**CHY1 (3-hydroxyisobutyryl-CoA hydrolase 1) in Arabidopsis thaliana [Q9LKJ1]**

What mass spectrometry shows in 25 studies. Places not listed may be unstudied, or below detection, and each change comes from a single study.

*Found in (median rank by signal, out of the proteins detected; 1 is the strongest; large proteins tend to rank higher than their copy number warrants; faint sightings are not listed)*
- cell suspension culture; #1600 of 4800 (1 study)
- seedling; #2000 of 5200 (6 studies, 680 to 3300)
- whole plant; #2200 of 4900 (3 studies, 1200 to 6300)
- root; #2600 of 6600 (5 studies, 1500 to 3500)
- leaf epidermis (Arabidopsis thaliana with Fusarium graminearum); #2100 of 3600 (1 study)
- leaf; #2300 of 4300 (1 study)
- leaf epidermis; #2100 of 3700 (1 study)
- cultured cells; #2600 of 5100 (2 studies, 1200 to 3900)
- rosette; #2300 of 4000 (2 studies, 1500 to 3100)
- shoot; #2700 of 5200 (4 studies, 2000 to 3700)
- seed; #3600 of 7800 (1 study)

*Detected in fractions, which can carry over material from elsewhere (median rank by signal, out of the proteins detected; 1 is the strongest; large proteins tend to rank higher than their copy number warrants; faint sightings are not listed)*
- cell suspension culture, soluble fraction; #980 of 6000 (1 study)

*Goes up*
- pNHP2 line vs wild type [leaves of 28-day-old Arabidopsis thaliana plants]: 5.2-fold (n=3)
- 150 mM NaCl for 2 days vs untreated, in Col-0 [seedlings of Arabidopsis thaliana Col-0]: 1.7-fold (n=3)
- nitrogen starvation vs control with nitrogen, in atg7 knockout [Arabidopsis thaliana plants]: 1.8-fold (n=4)

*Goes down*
- 72 h white light vs 0 h (etiolated) [whole seedlings of Arabidopsis thaliana Col-0 grown 3 days in the dark]: 2.2-fold (n=3)
- 96 h white light vs 0 h (etiolated) [whole seedlings of Arabidopsis thaliana Col-0 grown 3 days in the dark]: 2.2-fold (n=3)

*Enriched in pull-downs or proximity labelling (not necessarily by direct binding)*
- MTF BirA mitochondrial pull-down vs wild-type control pull-down [streptavidin pull-downs of mitochondria from Arabidopsis thaliana root cell cultures]: 3.1-fold (n=3)
- mRACE pull-down of MTF-labelled mitochondria vs wild-type negative control, root cultures [mRACE affinity purifications from Arabidopsis thaliana root cultures]: 2.8-fold (n=3)